Title: Oryza sativa Os05g0382900, Annexin [A0A0P0WLR9]

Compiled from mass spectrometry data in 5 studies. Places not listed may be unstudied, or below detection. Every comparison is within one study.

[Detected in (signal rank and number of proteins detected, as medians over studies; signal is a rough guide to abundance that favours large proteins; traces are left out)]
shoot (Oryza sativa with Rhizoctonia solani)	rank 940 of 4300 (1 study)
shoot	rank 950 of 4300 (1 study)
leaf	rank 1300 of 7500 (3 studies, 1200 to 3200)

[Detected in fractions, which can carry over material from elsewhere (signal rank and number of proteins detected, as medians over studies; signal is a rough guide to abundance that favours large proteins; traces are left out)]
shoot, extracellular vesicles	rank 280 of 3900 (1 study)
shoot, extracellular vesicles (Oryza sativa with Rhizoctonia solani)	rank 270 of 3300 (1 study)
leaf, plasma membrane	rank 350 of 2000 (1 study)